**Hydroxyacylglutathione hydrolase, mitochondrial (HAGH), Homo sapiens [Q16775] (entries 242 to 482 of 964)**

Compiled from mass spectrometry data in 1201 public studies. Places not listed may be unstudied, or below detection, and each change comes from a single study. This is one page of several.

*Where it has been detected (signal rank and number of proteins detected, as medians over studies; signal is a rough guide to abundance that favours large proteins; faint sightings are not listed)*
* lung tumor  no. 1700 of 5700 (4 studies, 1400 to 1800)
* kidney tubules  no. 1600 of 5000 (1 study)
* C-28/I2 cells  no. 1400 of 3800 (1 study)
* jejunal mucosa  no. 1800 of 6400 (1 study)
* A2780 cells  no. 1800 of 6100 (4 studies, 1200 to 2200)
* differentiated neural progenitor cells  no. 1800 of 5900 (1 study)
* organotypic epidermis  no. 1900 of 6700 (1 study)
* HCA2 fibroblasts  no. 1000 of 2000 (1 study)
* rectal cancer  no. 1400 of 4000 (1 study)
* LX-2 cells  no. 2000 of 7300 (2 studies, 1200 to 2800)
* temporal artery  no. 1500 of 4200 (1 study)
* PANC-1 and stellate cell co-culture  no. 1100 of 2200 (1 study)
* monocyte-derived mature dendritic cells (Homo sapiens with Human alphaherpesvirus 2)  no. 1400 of 3900 (1 study)
* hematopoietic stem cells  no. 1400 of 3500 (1 study)
* spleen  no. 1300 of 3200 (1 study)
* T cells  no. 1400 of 3700 (7 studies, 640 to 2200)
* AsPC-1 cells  no. 1500 of 4000 (3 studies, 1300 to 3300)
* breast tumor  no. 1600 of 4600 (5 studies, 1300 to 2600)
* skin organoid epidermis  no. 2000 of 7100 (1 study)
* CD34+ hematopoietic stem/progenitor cells  no. 2000 of 7000 (1 study)
* SK-N-BE(2)-C cells  no. 1600 of 4700 (1 study)
* low-density neutrophils  no. 1300 of 3200 (1 study)
* tumor-associated macrophages  no. 1600 of 4700 (2 studies)
* A549-ACE2 cells (Homo sapiens with Severe acute respiratory syndrome-related coronavirus)  no. 1800 of 5700 (1 study)
* dermal fibroblasts  no. 1800 of 5700 (8 studies, middle half 1400 to 2500)
* lung  no. 1300 of 3200 (10 studies, middle half 740 to 1600)
* umbilical vein endothelial cells  no. 1800 of 5600 (4 studies, 1500 to 2400)
* H1299 cells  no. 2000 of 7300 (3 studies, 1400 to 3500)
* T-ALL cells  no. 1600 of 4800 (2 studies, 1200 to 2000)
* Caco-2 cells  no. 1700 of 5200 (5 studies, 880 to 3700)
* enteroids  no. 1900 of 6300 (1 study)
* prostate tumor orthograft (Homo sapiens with Mus musculus)  no. 1300 of 3000 (1 study)
* HEK293 cells  no. 1900 of 6100 (43 studies, middle half 1400 to 2400)
* gingival crevicular fluid (Homo sapiens with microbial community)  no. 1200 of 2500 (1 study)
* Flp-In 293 cells  no. 2100 of 7700 (1 study)
* EA.hy926 cells  no. 2100 of 7900 (2 studies, 2000 to 2200)
* SaOS-2 cells  no. 2000 of 7000 (1 study)
* MO3.13 cells  no. 970 of 1600 (1 study)
* hTERT RPE-1 cells  no. 2100 of 7800 (2 studies, 1500 to 2700)
* WaGa cells (Homo sapiens with Merkel cell polyomavirus)  no. 1600 of 4200 (1 study)
* placenta  no. 1100 of 2000 (2 studies, 920 to 1200)
* myotubes  no. 1700 of 4800 (1 study)
* SH-SY5Y cells  no. 2100 of 7500 (13 studies, middle half 1800 to 2300)
* H1792 cells  no. 1300 of 2900 (1 study)
* tear fluid  no. 1300 of 3000 (5 studies, 790 to 1500)
* Expi293F cells  no. 1400 of 3400 (1 study)
* melanoma  no. 2100 of 7300 (3 studies, 1700 to 3300)
* CD8+ T cell clones  no. 1300 of 2800 (1 study)
* ovarian tumor  no. 2100 of 7300 (3 studies, 1900 to 2200)
* glioblastoma cells  no. 2000 of 6800 (4 studies, 470 to 2200)
* prostate  no. 1200 of 2500 (3 studies, 1100 to 1300)
* cultured cancer cells  no. 2200 of 8300 (1 study)
* PeTa cells  no. 1500 of 3700 (1 study)
* brainstem organoids  no. 1300 of 3000 (1 study)
* GAMG cells  no. 2000 of 7000 (2 studies, 1500 to 2500)
* A549 cells (Homo sapiens with Simian adenovirus Y25 with Severe acute respiratory syndrome coronavirus 2)  no. 2000 of 6400 (1 study)
* HFFF-TERT fibroblasts (Homo sapiens with Human betaherpesvirus 5)  no. 2100 of 7000 (2 studies, 980 to 3100)
* MCF-7 cells  no. 1800 of 5400 (25 studies, middle half 1500 to 2600)
* AMO-1 cells  no. 1500 of 3900 (2 studies, 1400 to 1700)
* breast  no. 1900 of 5900 (3 studies, 1700 to 2200)
* SK-OV-3 cells  no. 1600 of 4400 (4 studies, 1300 to 2100)
* appendix  no. 1100 of 2000 (1 study)
* CD4+ CAR-T cells  no. 1800 of 5100 (1 study)
* LS180 cells  no. 2600 of 11000 (1 study)
* mature monocyte-derived dendritic cells (Homo sapiens with human herpesvirus 2)  no. 1500 of 3800 (1 study)
* skin fibroblasts  no. 1700 of 4400 (7 studies, 1000 to 2200)
* T24 cells  no. 1900 of 5700 (3 studies, 1800 to 3800)
* aortic endothelial cells  no. 1900 of 6100 (2 studies, 1300 to 2600)
* bone marrow mesenchymal stromal cells  no. 1700 of 4800 (2 studies, 1600 to 1900)
* melanoma tumor  no. 1300 of 2700 (1 study)
* intestine  no. 1200 of 2200 (1 study)
* neural progenitor cells  no. 2000 of 6500 (4 studies, 1300 to 2900)
* podocytes  no. 1400 of 2900 (1 study)
* IMR-90 cells  no. 2200 of 7500 (1 study)
* H441 cells  no. 2200 of 7700 (2 studies, 2000 to 2400)
* LNCaP-abl cells  no. 1100 of 1900 (1 study)
* bronchoalveolar lavage fluid  no. 1100 of 2000 (3 studies, 350 to 3100)
* iPSC-derived cardiac cells  no. 2100 of 6800 (1 study)
* KGN cells  no. 1700 of 4600 (2 studies, 1400 to 2000)
* anus  no. 1300 of 2600 (1 study)
* RKO cells  no. 2100 of 6500 (6 studies, 1900 to 3900)
* Calu-3 cells (Homo sapiens with Severe acute respiratory syndrome coronavirus 2)  no. 2200 of 7400 (4 studies, 1700 to 3400)
* midbrain organoids  no. 1700 of 4400 (2 studies, 1200 to 2200)
* iPSC-derived astrocytes (Homo sapiens with JC polyomavirus)  no. 2200 of 7600 (1 study)
* A549 cells (Homo sapiens with Influenza A virus)  no. 2200 of 7100 (4 studies, 1800 to 3400)
* Huh7 cells (Homo sapiens with SARS coronavirus)  no. 2100 of 6500 (1 study)
* CHME3 cells  no. 1600 of 3800 (1 study)
* internal thoracic artery endothelial cells  no. 1400 of 3000 (1 study)
* CD3+ T cells  no. 1400 of 3100 (1 study)
* K029A cells  no. 2100 of 6600 (1 study)
* blood neutrophils  no. 1600 of 4000 (7 studies, 1000 to 2400)
* brown adipocytes  no. 1400 of 3100 (1 study)
* CD4+CCR6+ T cells  no. 1800 of 5000 (1 study)
* LS1034 cells  no. 2300 of 7900 (1 study)
* Ishikawa cells  no. 1900 of 5400 (2 studies, 1800 to 2000)
* monocyte-derived mature dendritic cells (Homo sapiens with Human alphaherpesvirus 1)  no. 1600 of 3900 (1 study)
* HMEC-1 cells  no. 1500 of 3300 (1 study)
* NCI-H292 cells  no. 2000 of 6000 (1 study)
* A549 cells  no. 2100 of 6300 (26 studies, middle half 1600 to 3100)
* LPS141 cells  no. 2100 of 6600 (1 study)
* prostate tumor xenograft  no. 1000 of 1500 (1 study)
* pancreatic duct-like organoids  no. 1900 of 5200 (2 studies, 1200 to 2600)
* HUVEC  no. 2100 of 6500 (5 studies, 1400 to 3700)
* intestinal organoid monolayers (Homo sapiens with microbial community)  no. 2100 of 6300 (1 study)
* nasal mucosa  no. 1700 of 4000 (1 study)
* prostate cancer cells  no. 2600 of 9600 (1 study)
* peripheral blood mononuclear cells  no. 2000 of 5900 (5 studies, 940 to 3600)
* valve interstitial cells  no. 2300 of 7600 (1 study)
* intestinal epithelial cell monolayers  no. 2000 of 5500 (1 study)
* THP-1 macrophages  no. 1900 of 5200 (8 studies, middle half 1500 to 2000)
* EBC-1 cells  no. 1900 of 5000 (2 studies, 1600 to 2200)
* Panc 10.05 cells  no. 2000 of 5500 (1 study)
* MCF10A cells  no. 2100 of 6000 (8 studies, middle half 1800 to 2500)
* SW1990 cells  no. 2200 of 7000 (1 study)
* Hs 766T cells  no. 1400 of 2700 (1 study)
* esophagus  no. 2100 of 5800 (3 studies, 1500 to 3800)
* LM3 cells  no. 2000 of 5300 (1 study)
* activated CD4+ T cells  no. 1600 of 3400 (1 study)
* mobilized peripheral blood CD34+ cells  no. 2500 of 8300 (1 study)
* coronary artery smooth muscle cells  no. 1600 of 3600 (2 studies, 1300 to 2000)
* CD8+ T cells  no. 1400 of 2600 (3 studies, 750 to 1600)
* cancer cell lines  no. 2300 of 6900 (2 studies, 1100 to 3400)
* MKL-1 cells (Homo sapiens with Merkel cell polyomavirus)  no. 1700 of 3900 (1 study)
* skin  no. 1700 of 3700 (7 studies, 1000 to 3000)
* HFFF2 cells  no. 2200 of 6700 (1 study)
* THP-1 cells (Homo sapiens with Mycobacterium marinum)  no. 1500 of 3100 (1 study)
* iPSC-derived astrocytes  no. 2300 of 6800 (4 studies, 1400 to 3000)
* HFFF-TERT fibroblasts (Homo sapiens with human cytomegalovirus)  no. 2300 of 7300 (1 study)
* MRC-5 cells  no. 1900 of 4700 (2 studies, 1400 to 2400)
* cortical organoids  no. 1900 of 4900 (4 studies, 1400 to 2200)
* teratoma  no. 1600 of 3400 (1 study)
* iPSC-derived neural cells  no. 2500 of 8300 (1 study)
* KM12C cells  no. 2300 of 6800 (1 study)
* stem cell-derived cardiomyocyte aggregates  no. 1700 of 4000 (1 study)
* monocyte-derived mature dendritic cells  no. 1700 of 3900 (1 study)
* ARPE-19 cells  no. 2300 of 6600 (2 studies, 1600 to 2900)
* small airway  no. 1400 of 2600 (1 study)
* intermediate monocytes  no. 1800 of 4100 (1 study)
* chronic lymphocytic leukemia cells  no. 1700 of 3800 (3 studies, 930 to 1900)
* SKM-1 cells  no. 2200 of 6000 (1 study)
* pancreatic stellate cells  no. 1400 of 2600 (2 studies, 540 to 2400)
* lentoid bodies  no. 2600 of 8700 (1 study)
* BJ-5ta cells  no. 2300 of 6400 (1 study)
* pericytes (Homo sapiens with Human immunodeficiency virus 1 with Severe acute respiratory syndrome coronavirus 2)  no. 2300 of 6500 (1 study)
* colon mucosa  no. 1700 of 3700 (4 studies, 1600 to 1900)
* SK-N-SH cells (Homo sapiens with Severe acute respiratory syndrome coronavirus 2)  no. 1900 of 4600 (1 study)
* urine  no. 1400 of 2300 (2 studies, 1300 to 1400)
* SK-BR-3 cells  no. 2100 of 5700 (2 studies, 1100 to 3200)
* THP-1 cells  no. 2200 of 5900 (12 studies, middle half 1700 to 2400)
* naive B cells  no. 1600 of 3300 (2 studies, 1200 to 2000)
* conventional CD4+ T cells  no. 1600 of 3000 (1 study)
* A549-hACE2 cells  no. 2300 of 6700 (1 study)
* NCI-H2030 cells  no. 2100 of 5600 (2 studies, 1500 to 2800)
* thyroid  no. 1300 of 2100 (2 studies, 1200 to 1400)
* frontal lobe  no. 1600 of 3000 (1 study)
* A375 cells  no. 2200 of 6000 (13 studies, middle half 1700 to 2600)
* VL-17A cells  no. 2300 of 6100 (1 study)
* Capan-2 cells  no. 2000 of 4900 (1 study)
* pancreatic cancer cells  no. 2300 of 6300 (3 studies, 1200 to 3400)
* MAST109 cells  no. 2700 of 8700 (1 study)
* SKOV3-IP1 cells  no. 2300 of 6300 (1 study)
* CHLA-266 cells  no. 1500 of 2700 (1 study)
* iPSC-derived neuronal cells  no. 2500 of 7600 (1 study)
* HMC3 cells  no. 2600 of 8100 (2 studies, 1900 to 3400)
* RPE1 cells  no. 2000 of 4600 (3 studies, 1400 to 2300)
* neuroepithelial stem cells  no. 1700 of 3200 (1 study)
* pericytes  no. 2400 of 6500 (1 study)
* BT-474 cells  no. 2300 of 6100 (3 studies, 1600 to 3400)
* 1BR3-hTERT cells  no. 2500 of 7400 (1 study)
* PL-21 cells  no. 2200 of 5700 (1 study)
* cholangiocytes  no. 2500 of 7500 (1 study)
* pericytes (Homo sapiens with Severe acute respiratory syndrome coronavirus 2)  no. 2400 of 6500 (1 study)
* blood platelets  no. 1600 of 3000 (2 studies, 1100 to 2100)
* ReN-derived astrocytes  no. 1400 of 2300 (1 study)
* A549-hACE2 cells (Homo sapiens with Severe acute respiratory syndrome coronavirus 2)  no. 2400 of 6700 (1 study)
* H226 cells  no. 1600 of 3100 (1 study)
* OCI-AML2 cells  no. 2100 of 5200 (2 studies, 1900 to 2300)
* HaCaT cells  no. 2500 of 7100 (4 studies, 2100 to 3700)
* colorectal tumor  no. 2100 of 5100 (4 studies, 1700 to 3700)
* SUP-T1 cells  no. 1500 of 2700 (2 studies, 1400 to 1600)
* skin mast cells  no. 1600 of 2900 (1 study)
* astrocytes  no. 2000 of 4800 (2 studies, 1500 to 2600)
* regulatory T cells  no. 1600 of 3100 (1 study)
* neural stem cells  no. 2700 of 8400 (2 studies, 2200 to 3300)
* RCC4 cells  no. 2400 of 6300 (1 study)
* HL-60 cells  no. 2200 of 5400 (3 studies, 1700 to 2600)
* 293T cells (Homo sapiens with Severe acute respiratory syndrome coronavirus 2)  no. 2600 of 7600 (1 study)
* DU145 cells  no. 2400 of 6200 (2 studies, 2100 to 2600)
* BeWo b30 cells  no. 1900 of 4000 (1 study)
* adipose tissue mast cells  no. 1600 of 3000 (1 study)
* 92-1 cells  no. 1600 of 2900 (1 study)
* ML-2 cells  no. 2300 of 5800 (1 study)
* UPMD2 cells  no. 1700 of 3200 (1 study)
* AGS cells  no. 2200 of 5300 (3 studies, 2000 to 2300)
* colorectal adenoma  no. 2200 of 5200 (2 studies, 1900 to 2400)
* placental villi  no. 1700 of 3200 (1 study)
* HK-2 cells  no. 2100 of 4600 (2 studies, 1700 to 2500)
* KM12SM cells  no. 2500 of 6700 (1 study)
* MEG-01 cells  no. 2600 of 7300 (2 studies, 1900 to 3300)
* CD4+ T cells  no. 2700 of 7700 (3 studies, 1400 to 4400)
* MOLT-4 cells  no. 2300 of 5600 (2 studies, 1900 to 2700)
* colon goblet cells  no. 2500 of 6800 (1 study)
* cartilage chondrocytes  no. 1700 of 3100 (1 study)
* OMM2.3 cells  no. 1800 of 3300 (1 study)
* glioblastoma tumor  no. 1700 of 3100 (1 study)
* Panc-1 cells  no. 2400 of 6200 (6 studies, 1100 to 3500)
* MDA-MB-231 cells  no. 2100 of 4900 (25 studies, middle half 1900 to 2700)
* monocytes  no. 1700 of 3100 (2 studies, 1200 to 2200)
* SW480 cells  no. 2600 of 6900 (7 studies, 2100 to 3300)
* RS4;11 cells  no. 2400 of 5800 (1 study)
* Huh7 xenograft tumor (Homo sapiens with Mus musculus)  no. 2100 of 4400 (1 study)
* SK-N-BE(2) cells (Homo sapiens with Human alphaherpesvirus 3)  no. 2300 of 5600 (1 study)
* glioma stem cells  no. 2900 of 8500 (2 studies, 1700 to 4000)
* JHOC-5 cells  no. 2600 of 6900 (2 studies, 2100 to 3000)
* HSB-2 cells  no. 1800 of 3300 (1 study)
* fibroblasts (Homo sapiens with Murine respirovirus)  no. 2700 of 7300 (1 study)
* cultured breast cell line  no. 2600 of 6900 (1 study)
* NCI-H929 cells  no. 2900 of 8500 (1 study)
* peripheral blood leukocytes  no. 2000 of 4100 (1 study)
* 451Lu cells  no. 2000 of 4000 (1 study)
* placental villi (Homo sapiens with Zika virus)  no. 1800 of 3200 (1 study)
* cardiac microtissue  no. 1800 of 3300 (1 study)
* SiHa cells (Homo sapiens with Human papillomavirus type 16)  no. 2000 of 3900 (1 study)
* RPMI-8226 cells  no. 2500 of 6200 (2 studies, 2100 to 2800)
* pancreatic tumor epithelium  no. 1800 of 3200 (1 study)
* A549 cells (Homo sapiens with Influenza B virus)  no. 2300 of 5300 (1 study)
* OECM-1 cells  no. 2600 of 6700 (1 study)
* HEK293T cells  no. 2400 of 5700 (37 studies, middle half 1600 to 2800)
* 2102Ep cells  no. 1800 of 3200 (1 study)
* EOL-1 cells  no. 2400 of 5900 (1 study)
* Huh-7 Lunet cells  no. 1600 of 2700 (1 study)
* WM-266-4 cells  no. 1600 of 2500 (1 study)
* Calu-3 cells  no. 2700 of 7400 (2 studies, 1800 to 3700)
* SIG-M5 cells  no. 2400 of 5800 (1 study)
* kidney organoids  no. 2000 of 3800 (2 studies, 1900 to 2000)
* DLD-1 cells  no. 2600 of 6600 (5 studies, 2100 to 4200)
* NALM-6 cells  no. 2900 of 8100 (1 study)
* keratinocytes  no. 2000 of 4100 (6 studies, 1800 to 2800)
* 293T cells  no. 2300 of 5400 (2 studies, 2100 to 2600)
* SET-2 cells  no. 2500 of 5900 (1 study)
* LM2 cells  no. 2800 of 7400 (1 study)